## Protein RER1 (RER1) in Gallus gallus

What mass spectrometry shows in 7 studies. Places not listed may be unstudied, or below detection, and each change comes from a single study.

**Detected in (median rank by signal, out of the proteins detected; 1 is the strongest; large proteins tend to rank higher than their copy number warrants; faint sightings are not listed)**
* liver: no. 1100 of 5300 (1 study)
* DF-1 cells (Gallus gallus with Infectious bursal disease virus): no. 940 of 2900 (1 study)
* DF-1 cells: no. 940 of 2800 (1 study)
* brain: no. 1800 of 6300 (1 study)
* embryonic fibroblasts: no. 1200 of 2300 (1 study)
* DT40 cells: no. 2100 of 5100 (2 studies, 1900 to 2300)

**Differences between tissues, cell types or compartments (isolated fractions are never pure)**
* Gallus gallus embryo cells; migrasomes (collagen) vs cell body: 1.6-fold higher (n=3)